# ATPase SWSAP1 (Swsap1) in Mus musculus

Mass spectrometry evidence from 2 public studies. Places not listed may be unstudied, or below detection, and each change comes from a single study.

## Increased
- sorted male germ cells from mouse testis; zygotene vs leptotene spermatocytes: 2.1× (n=3)

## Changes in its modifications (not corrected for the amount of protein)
- S237 phosphorylation (Q8VCI7): mouse NMuMG mammary epithelial cells stably expressing the indicated construct; Fgfr2 lacking exon 18 overexpression vs GFP: 2× lower (n=4)
- S237 phosphorylation (Q8VCI7): mouse NMuMG mammary epithelial cells stably expressing the indicated construct; Fgfr2 lacking exon 18 fused to Bicc1 vs full-length Fgfr2 fused to Bicc1: 1.8× lower (n=3)